## Drosophila melanogaster Uncharacterized protein, isoform C (CG1295)

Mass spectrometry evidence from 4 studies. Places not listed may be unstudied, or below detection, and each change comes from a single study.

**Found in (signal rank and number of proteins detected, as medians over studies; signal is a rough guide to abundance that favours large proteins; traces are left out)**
  head  #2500 of 5100 (2 studies, 1500 to 3400)
  larva  #3200 of 5000 (1 study)
  testis  #3600 of 5700 (1 study)
  prepupa  #4000 of 6900 (1 study)